# DCUN1D4 (defective in cullin neddylation 1 domain containing 4), Sus scrofa

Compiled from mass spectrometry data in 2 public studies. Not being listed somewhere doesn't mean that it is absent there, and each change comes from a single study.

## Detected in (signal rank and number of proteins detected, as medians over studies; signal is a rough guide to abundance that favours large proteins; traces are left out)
• longissimus dorsi muscle  no. 2400 of 5100 (1 study)
• pancreatic ductal organoids  no. 5400 of 8300 (1 study)

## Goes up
• longissimus dorsi muscle of large-body Lijiang pigs | 6 months vs 0 months old, large-body Lijiang pigs | 2.1x (n=3)
• longissimus dorsi muscle of small-body Lijiang pigs | 6 months vs 0 months old, small-body Lijiang pigs | 2x (n=3)